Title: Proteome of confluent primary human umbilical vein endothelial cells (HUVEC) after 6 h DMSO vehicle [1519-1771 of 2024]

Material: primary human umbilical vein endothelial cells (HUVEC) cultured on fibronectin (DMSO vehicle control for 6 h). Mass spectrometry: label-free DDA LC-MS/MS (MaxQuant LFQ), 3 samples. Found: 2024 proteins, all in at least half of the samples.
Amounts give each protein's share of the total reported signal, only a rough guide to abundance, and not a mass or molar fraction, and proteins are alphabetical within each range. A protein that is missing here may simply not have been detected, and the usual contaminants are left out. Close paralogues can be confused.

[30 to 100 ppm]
AAK1 (AP2-associated protein kinase 1) [Q2M2I8]; AAMDC (Mth938 domain-containing protein) [Q9H7C9]; ABRAXAS2 (BRISC complex subunit Abraxas 2) [Q15018]; ACAA1 (3-ketoacyl-CoA thiolase, peroxisomal) [P09110]; ACOT1 (Acyl-coenzyme A thioesterase 1) [Q86TX2]; ADAM15 (Disintegrin and metalloproteinase domain-containing protein 15) [Q13444]; ADI1 (Acireductone dioxygenase) [Q9BV57]; ADK (Adenosine kinase) [P55263]; AGO2 (Protein argonaute-2) [Q9UKV8]; ALDH1A2 (Retinal dehydrogenase 2) [O94788]; ALDH6A1 (Methylmalonate-semialdehyde/malonate-semialdehyde dehydrogenase [acylating], mitochondrial) [Q02252]; ANGPT2 (Angiopoietin-2) [O15123]; ARFGAP3 (ADP-ribosylation factor GTPase-activating protein 3) [Q9NP61]; ASCC3 (Activating signal cointegrator 1 complex subunit 3) [Q8N3C0].
ASMTL (Probable bifunctional dTTP/UTP pyrophosphatase/methyltransferase protein) [O95671]; ATAD3A/ATAD3B (ATPase family AAA domain-containing protein 3A) [Q9NVI7]; ATG3 (Ubiquitin-like-conjugating enzyme ATG3) [Q9NT62]; ATP5IF1 (ATPase inhibitor, mitochondrial) [Q9UII2]; ATP5MK (ATP synthase F(0) complex subunit k, mitochondrial) [Q96IX5]; ATP6V1G1 (V-type proton ATPase subunit G 1) [O75348]; ATXN10 (Ataxin-10) [Q9UBB4]; BCAR1 (Breast cancer anti-estrogen resistance protein 1) [P56945]; BIN1 (Myc box-dependent-interacting protein 1) [O00499]; CD276 (CD276 antigen) [Q5ZPR3]; CD46 (Membrane cofactor protein) [P15529]; CDC42BPA (Serine/threonine-protein kinase MRCK alpha) [Q5VT25]; CDK17/CDK16 (Cyclin-dependent kinase 17) [Q00537]; CELF1 (CUGBP Elav-like family member 1) [Q92879].
CEP170 (Centrosomal protein of 170 kDa) [Q5SW79]; CHCHD3 (MICOS complex subunit MIC19) [Q9NX63]; CHD4 (Chromodomain-helicase-DNA-binding protein 4) [Q14839]; CHMP4A (Charged multivesicular body protein 4a) [Q9BY43]; CIAO1 (Probable cytosolic iron-sulfur protein assembly protein CIAO1) [O76071]; CLPTM1 (Putative lipid scramblase CLPTM1) [O96005]; CLPX (ATP-dependent clpX-like chaperone, mitochondrial) [O76031]; CLUH (Clustered mitochondria protein homolog) [O75153]; CMAS (N-acylneuraminate cytidylyltransferase) [Q8NFW8]; CNOT1 (CCR4-NOT transcription complex subunit 1) [A5YKK6]; CNPY3 (Protein canopy homolog 3) [Q9BT09]; CPD (Carboxypeptidase D) [O75976]; CPOX (Oxygen-dependent coproporphyrinogen-III oxidase, mitochondrial) [P36551]; CSNK2A2 (Casein kinase II subunit alpha') [P19784].
CUL4A (Cullin-4A) [Q13619]; CUL5 (Cullin-5) [Q93034]; CYC1 (Cytochrome c1, heme protein, mitochondrial) [P08574]; CYP51A1 (Lanosterol 14-alpha demethylase) [Q16850]; CYRIA (CYFIP-related Rac1 interactor A) [Q9H0Q0]; DCPS (m7GpppX diphosphatase) [Q96C86]; DDX42 (ATP-dependent RNA helicase DDX42) [Q86XP3]; DIS3 (Exosome complex exonuclease RRP44) [Q9Y2L1]; DNAJB1 (DnaJ homolog subfamily B member 1) [P25685]; DNAJC2 (DnaJ homolog subfamily C member 2) [Q99543]; DNAJC9 (DnaJ homolog subfamily C member 9) [Q8WXX5]; DOCK4 (Dedicator of cytokinesis protein 4) [Q8N1I0]; EDC4 (Enhancer of mRNA-decapping protein 4) [Q6P2E9]; EIF2AK2 (Interferon-induced, double-stranded RNA-activated protein kinase) [P19525].
ELP1 (Elongator complex protein 1) [O95163]; EMC1 (ER membrane protein complex subunit 1) [Q8N766]; EML4 (Echinoderm microtubule-associated protein-like 4) [Q9HC35]; ENAH (Protein enabled homolog) [Q8N8S7]; ENO2 (Gamma-enolase) [P09104]; EPHB4 (Ephrin type-B receptor 4) [P54760]; EPS15L1 (Epidermal growth factor receptor substrate 15-like 1) [Q9UBC2]; ERGIC3 (Endoplasmic reticulum-Golgi intermediate compartment protein 3) [Q9Y282]; ERLIN2 (Erlin-2) [O94905]; EXOC4 (Exocyst complex component 4) [Q96A65]; EXOC7 (Exocyst complex component 7) [Q9UPT5]; EXOC8 (Exocyst complex component 8) [Q8IYI6]; FAF2 (FAS-associated factor 2) [Q96CS3]; FAHD2A (Oxaloacetate tautomerase FAHD2A, mitochondrial) [Q96GK7].
FAM241A (Uncharacterized protein FAM241A) [Q8N8J7]; FAM3C (Protein FAM3C) [Q92520]; FHOD1 (FH1/FH2 domain-containing protein 1) [Q9Y613]; FMNL3 (Formin-like protein 3) [Q8IVF7]; FN3KRP (Ketosamine-3-kinase) [Q9HA64]; FNDC3A (Fibronectin type-III domain-containing protein 3A) [Q9Y2H6]; FYCO1 (FYVE and coiled-coil domain-containing protein 1) [Q9BQS8]; GBF1 (Golgi-specific brefeldin A-resistance guanine nucleotide exchange factor 1) [Q92538]; GEMIN4 (Gem-associated protein 4) [P57678]; GIGYF2 (GRB10-interacting GYF protein 2) [Q6Y7W6]; GMPR (GMP reductase 1) [P36959]; GNAI3 (Guanine nucleotide-binding protein G(i) subunit alpha-3) [P08754]; GNG12 (Guanine nucleotide-binding protein G(I)/G(S)/G(O) subunit gamma-12) [Q9UBI6]; GNL1 (Guanine nucleotide-binding protein-like 1) [P36915].
GOLGA4 (Golgin subfamily A member 4) [Q13439]; GRWD1 (Glutamate-rich WD repeat-containing protein 1) [Q9BQ67]; GTF2F2 (General transcription factor IIF subunit 2) [P13984]; GTF2I (General transcription factor II-I) [P78347]; H6PD (GDH/6PGL endoplasmic bifunctional protein) [O95479]; HACD3 (Very-long-chain (3R)-3-hydroxyacyl-CoA dehydratase 3) [Q9P035]; HBS1L (HBS1-like protein) [Q9Y450]; HMOX1 (Heme oxygenase 1) [P09601]; HNRNPDL (Heterogeneous nuclear ribonucleoprotein D-like) [O14979]; HNRNPH2 (Heterogeneous nuclear ribonucleoprotein H2) [P55795]; HNRNPLL (Heterogeneous nuclear ribonucleoprotein L-like) [Q8WVV9]; HNRNPR (Heterogeneous nuclear ribonucleoprotein R) [O43390]; HOOK3 (Protein Hook homolog 3) [Q86VS8]; IGF2R (Cation-independent mannose-6-phosphate receptor) [P11717].
IGFBP2 (Insulin-like growth factor-binding protein 2) [P18065]; IGFBP7 (Insulin-like growth factor-binding protein 7) [Q16270]; ILKAP (Integrin-linked kinase-associated serine/threonine phosphatase 2C) [Q9H0C8]; IRGQ (Immunity-related GTPase family Q protein) [Q8WZA9]; ITGB5 (Integrin beta-5) [P18084]; KIF13B (Kinesin-like protein KIF13B) [Q9NQT8]; KIF2A (Kinesin-like protein KIF2A) [O00139]; KIFBP (KIF-binding protein) [Q96EK5]; LGMN (Legumain) [Q99538]; LSM14A (Protein LSM14 homolog A) [Q8ND56]; LSM6 (U6 snRNA-associated Sm-like protein LSm6) [P62312]; MAP2 (Microtubule-associated protein 2) [P11137]; MAP2K3 (Dual specificity mitogen-activated protein kinase kinase 3) [P46734]; MCMBP (Mini-chromosome maintenance complex-binding protein) [Q9BTE3].
MEMO1 (Protein MEMO1) [Q9Y316]; MGST1 (Microsomal glutathione S-transferase 1) [P10620]; MMAB (Corrinoid adenosyltransferase MMAB) [Q96EY8]; MPZL1 (Myelin protein zero-like protein 1) [O95297]; MRPL1 (Large ribosomal subunit protein uL1m) [Q9BYD6]; MRPL43 (Large ribosomal subunit protein mL43) [Q8N983]; MRPS5 (Small ribosomal subunit protein uS5m) [P82675]; MSH6 (DNA mismatch repair protein Msh6) [P52701]; MTA2 (Metastasis-associated protein MTA2) [O94776]; MXRA7 (Matrix-remodeling-associated protein 7) [P84157]; MYO1D (Unconventional myosin-Id) [O94832]; MYO1E (Unconventional myosin-Ie) [Q12965]; NAPRT (Nicotinate phosphoribosyltransferase) [Q6XQN6]; NCAPD2 (Condensin complex subunit 1) [Q15021].
NCAPG (Condensin complex subunit 3) [Q9BPX3]; NCBP1 (Nuclear cap-binding protein subunit 1) [Q09161]; NCLN (BOS complex subunit NCLN) [Q969V3]; NDRG4 (Protein NDRG4) [Q9ULP0]; NDUFA6 (NADH dehydrogenase [ubiquinone] 1 alpha subcomplex subunit 6) [P56556]; NDUFA8 (NADH dehydrogenase [ubiquinone] 1 alpha subcomplex subunit 8) [P51970]; NDUFAF2 (NADH dehydrogenase [ubiquinone] 1 alpha subcomplex assembly factor 2) [Q8N183]; NDUFS3 (NADH dehydrogenase [ubiquinone] iron-sulfur protein 3, mitochondrial) [O75489]; NEK9 (Serine/threonine-protein kinase Nek9) [Q8TD19]; NEMF (Ribosome quality control complex subunit NEMF) [O60524]; NFKB1 (Nuclear factor NF-kappa-B p105 subunit) [P19838]; NHERF1 (Na(+)/H(+) exchange regulatory cofactor NHE-RF1) [O14745]; NIT2 (Omega-amidase NIT2) [Q9NQR4]; NUBP1 (Cytosolic Fe-S cluster assembly factor NUBP1) [P53384].
NUP50 (Nuclear pore complex protein Nup50) [Q9UKX7]; NUP93 (Nuclear pore complex protein Nup93) [Q8N1F7]; OTUD6B (Deubiquitinase OTUD6B) [Q8N6M0]; P4HA2 (Prolyl 4-hydroxylase subunit alpha-2) [O15460]; PBXIP1 (Pre-B-cell leukemia transcription factor-interacting protein 1) [Q96AQ6]; PCCB (Propionyl-CoA carboxylase beta chain, mitochondrial) [P05166]; PCYOX1 (Prenylcysteine oxidase 1) [Q9UHG3]; PDCD6 (Programmed cell death protein 6) [O75340]; PDE12 (2',5'-phosphodiesterase 12) [Q6L8Q7]; PELO (Protein pelota homolog) [Q9BRX2]; PEX11B (Peroxisomal membrane protein 11B) [O96011]; PGAM5 (Serine/threonine-protein phosphatase PGAM5, mitochondrial) [Q96HS1]; PGM2L1 (Glucose 1,6-bisphosphate synthase) [Q6PCE3]; PKN1 (Serine/threonine-protein kinase N1) [Q16512].
PNPO (Pyridoxine-5'-phosphate oxidase) [Q9NVS9]; POR (NADPH--cytochrome P450 reductase) [P16435]; PPFIBP1 (Liprin-beta-1) [Q86W92]; PPIH (Peptidyl-prolyl cis-trans isomerase H) [O43447]; PPME1 (Protein phosphatase methylesterase 1) [Q9Y570]; PPP1R18 (Phostensin) [Q6NYC8]; PPP6R1 (Serine/threonine-protein phosphatase 6 regulatory subunit 1) [Q9UPN7]; PPP6R3 (Serine/threonine-protein phosphatase 6 regulatory subunit 3) [Q5H9R7]; PRDX5 (Peroxiredoxin-5, mitochondrial) [P30044]; PRRC2C (Protein PRRC2C) [Q9Y520]; PSMB8 (Proteasome subunit beta type-8) [P28062]; PSPH (Phosphoserine phosphatase) [P78330]; PTGFRN (Prostaglandin F2 receptor negative regulator) [Q9P2B2]; PTK7 (Inactive tyrosine-protein kinase 7) [Q13308].
PTPN23 (Tyrosine-protein phosphatase non-receptor type 23) [Q9H3S7]; PUM1/PUM2 (Pumilio homolog 1) [Q14671]; PYCR2 (Pyrroline-5-carboxylate reductase 2) [Q96C36]; PYGL (Glycogen phosphorylase, liver form) [P06737]; PYM1 (Partner of Y14 and mago) [Q9BRP8]; Q6ZSR9 (Uncharacterized protein FLJ45252); RAB18 (Ras-related protein Rab-18) [Q9NP72]; RAB21 (Ras-related protein Rab-21) [Q9UL25]; RAB3D (Ras-related protein Rab-3D) [O95716]; RAB3GAP1 (Rab3 GTPase-activating protein catalytic subunit) [Q15042]; RAB3GAP2 (Rab3 GTPase-activating protein non-catalytic subunit) [Q9H2M9]; RAB5B (Ras-related protein Rab-5B) [P61020]; RABEP2 (Rab GTPase-binding effector protein 2) [Q9H5N1]; RABGGTA (Geranylgeranyl transferase type-2 subunit alpha) [Q92696].
RANBP3 (Ran-binding protein 3) [Q9H6Z4]; RHEB (GTP-binding protein Rheb) [Q15382]; RNF213 (E3 ubiquitin-protein ligase RNF213) [Q63HN8]; RUFY1 (RUN and FYVE domain-containing protein 1) [Q96T51]; SCFD1 (Sec1 family domain-containing protein 1) [Q8WVM8]; SEC11A (Signal peptidase complex catalytic subunit SEC11A) [P67812]; SEC16A (Protein transport protein Sec16A) [O15027]; SEC24B (Protein transport protein Sec24B) [O95487]; SEPTIN10 (Septin-10) [Q9P0V9]; SERPINB1 (Leukocyte elastase inhibitor) [P30740]; SHANK3 (SH3 and multiple ankyrin repeat domains protein 3) [Q9BYB0]; SKIC3 (Superkiller complex protein 3) [Q6PGP7]; SLC3A2 (Amino acid transporter heavy chain SLC3A2) [P08195]; SMAD3 (Mothers against decapentaplegic homolog 3) [P84022].
SMARCA5 (SWI/SNF-related matrix-associated actin-dependent regulator of chromatin subfamily A member 5) [O60264]; SMC2 (Structural maintenance of chromosomes protein 2) [O95347]; SNRPA1 (U2 small nuclear ribonucleoprotein A') [P09661]; SPAG9 (C-Jun-amino-terminal kinase-interacting protein 4) [O60271]; SRGAP2/SRGAP2B/SRGAP2C (SLIT-ROBO Rho GTPase-activating protein 2) [O75044]; SRP19 (Signal recognition particle 19 kDa protein) [P09132]; SRP54 (Signal recognition particle subunit SRP54) [P61011]; SSU72 (RNA polymerase II subunit A C-terminal domain phosphatase SSU72) [Q9NP77]; STAT5A/STAT5B (Signal transducer and activator of transcription 5A) [P42229]; STK10 (Serine/threonine-protein kinase 10) [O94804]; STK24 (Serine/threonine-protein kinase 24) [Q9Y6E0]; STXBP2 (Syntaxin-binding protein 2) [Q15833]; SUMO3 (Small ubiquitin-related modifier 3) [P55854]; TACO1 (Translational activator of cytochrome c oxidase 1) [Q9BSH4].
TAPBP (Tapasin) [O15533]; TBC1D15 (TBC1 domain family member 15) [Q8TC07]; TBCD (Tubulin-specific chaperone D) [Q9BTW9]; TBCE (Tubulin-specific chaperone E) [Q15813]; TBL1XR1 (F-box-like/WD repeat-containing protein TBL1XR1) [Q9BZK7]; TGOLN2 (Trans-Golgi network integral membrane protein 2) [O43493]; TIMM44 (Mitochondrial import inner membrane translocase subunit TIM44) [O43615]; TIPRL (TIP41-like protein) [O75663]; TLE3/TLE2 (Transducin-like enhancer protein 3) [Q04726]; TMCO1 (Calcium load-activated calcium channel) [Q9UM00]; TMED4 (Transmembrane emp24 domain-containing protein 4) [Q7Z7H5]; TMEM30A (Cell cycle control protein 50A) [Q9NV96]; TMSB10 (Thymosin beta-10) [P63313]; TOMM34 (Mitochondrial import receptor subunit TOM34) [Q15785].
TPD52 (Tumor protein D52) [P55327]; TRIM47 (E3 ubiquitin-protein ligase TRIM47) [Q96LD4]; TRMT10C (tRNA methyltransferase 10 homolog C) [Q7L0Y3]; TSFM (Elongation factor Ts, mitochondrial) [P43897]; TST (Thiosulfate sulfurtransferase) [Q16762]; TXNRD2 (Thioredoxin reductase 2, mitochondrial) [Q9NNW7]; UBA5 (Ubiquitin-like modifier-activating enzyme 5) [Q9GZZ9]; UBE2O ((E3-independent) E2 ubiquitin-conjugating enzyme) [Q9C0C9]; UBE2V2 (Ubiquitin-conjugating enzyme E2 variant 2) [Q15819]; UBE3A (Ubiquitin-protein ligase E3A) [Q05086]; UBTF (Nucleolar transcription factor 1) [P17480]; UCHL5 (Ubiquitin carboxyl-terminal hydrolase isozyme L5) [Q9Y5K5]; USP15 (Ubiquitin carboxyl-terminal hydrolase 15) [Q9Y4E8]; VAC14 (Protein VAC14 homolog) [Q08AM6].
VPS13C (Intermembrane lipid transfer protein VPS13C) [Q709C8]; VPS26B (Vacuolar protein sorting-associated protein 26B) [Q4G0F5]; WASHC5 (WASH complex subunit 5) [Q12768]; WDR82 (WD repeat-containing protein 82) [Q6UXN9]; WNK1 (Serine/threonine-protein kinase WNK1) [Q9H4A3]; XPO5 (Exportin-5) [Q9HAV4]; XPO7 (Exportin-7) [Q9UIA9]; XRN2 (5'-3' exoribonuclease 2) [Q9H0D6]; YES1 (Tyrosine-protein kinase Yes) [P07947]; YKT6 (Synaptobrevin homolog YKT6) [O15498]; YTHDF3 (YTH domain-containing family protein 3) [Q7Z739]; YY1 (Transcriptional repressor protein YY1) [P25490]; ZC3H15 (Zinc finger CCCH domain-containing protein 15) [Q8WU90]; ZC3HAV1 (Zinc finger CCCH-type antiviral protein 1) [Q7Z2W4].
ZRANB2 (Zinc finger Ran-binding domain-containing protein 2) [O95218].